# Mus musculus Pth1r (Parathyroid hormone/parathyroid hormone-related peptide receptor) [P41593]

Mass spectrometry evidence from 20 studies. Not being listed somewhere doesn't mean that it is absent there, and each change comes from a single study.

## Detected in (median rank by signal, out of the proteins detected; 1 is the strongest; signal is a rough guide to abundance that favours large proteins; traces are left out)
- glomerulus; rank 2300 of 6200 (4 studies, 1100 to 4300)
- podocytes; rank 1900 of 3500 (1 study)
- glomeruli; rank 3500 of 9700 (1 study)
- kidney; rank 3200 of 6700 (7 studies, 1400 to 5400)
- kidney tubules; rank 3600 of 6100 (2 studies, 3500 to 3800)
- liver; rank 5700 of 8500 (2 studies, 4200 to 7100)
- kidney glomerulus; rank 6000 of 8800 (1 study)

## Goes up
- 4 weeks vs 1 week of age [kidney of C57BL/6J mice]: 2× (n=10)
- NPLC0393 vs no NPLC0393, both with CCl4 [liver of male C57BL/6 mice]: 1.4× (n=3)

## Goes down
- ischemia-reperfusion injury vs sham, both on control diet [kidney of male mice]: 1.8× (n=3)
- CGI-58 ASO vs control ASO, both on CDAHFD [liver of mice fed a choline-deficient, L-amino acid-defined, high-fat diet]: 1.7× (n=6)
- CCl4 vs olive oil control [liver of male C57BL/6 mice]: 1.7× (n=3)
- high-fat diet with ethanol in drinking water vs untreated [peptidisc membrane protein library from liver of mice]: 1.8× (n=3)

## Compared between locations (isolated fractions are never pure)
- kidney vs brain [Mus musculus]: 2.6× higher (n=2)
- kidney vs liver, ZT4 [Mus musculus nuclear extract]: 15× higher (n=3)
- kidney vs liver, ZT7 [Mus musculus nuclear extract]: 9.2× higher (n=3)
- lung vs liver [Mus musculus membranes]: 3× lower (n=3)
- podocytes vs endothelial cells [Mus musculus]: quantified only in podocyte (n=5)